PF3D7_0828500 Translation initiation factor eIF2B subunit alpha, Plasmodium falciparum

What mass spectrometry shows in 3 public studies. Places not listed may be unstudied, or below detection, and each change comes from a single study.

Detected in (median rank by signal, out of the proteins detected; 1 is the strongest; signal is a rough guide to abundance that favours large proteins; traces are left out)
- asexual blood stage (Plasmodium falciparum with Homo sapiens) | no. 2300 of 5900 (1 study)
- gametocytes | no. 2300 of 4300 (1 study)
- cultured cells | no. 2400 of 3900 (2 studies, 2400 to 2500)